Title: Chemotaxis protein CheV (VC_1602), Vibrio cholerae [Q9KRN4]

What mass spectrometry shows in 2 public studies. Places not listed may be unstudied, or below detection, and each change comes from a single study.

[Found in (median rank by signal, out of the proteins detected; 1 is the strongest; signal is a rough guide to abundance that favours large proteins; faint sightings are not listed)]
- cultured cells	rank 460 of 2200 (1 study)

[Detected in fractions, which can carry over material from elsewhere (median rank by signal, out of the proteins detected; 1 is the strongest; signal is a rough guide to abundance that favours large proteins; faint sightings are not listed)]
- cultured cells, membranes	rank 380 of 1700 (1 study)

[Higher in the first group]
- Vibrio cholerae cells; rpoN knockout vs wild type: 1.5x (n=4)
- Vibrio cholerae cells; luxO knockout vs wild type: 1.4x (n=4)

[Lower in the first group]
- Vibrio cholerae cells; luxO and hapR double knockout vs luxO knockout: 1.6x (n=4)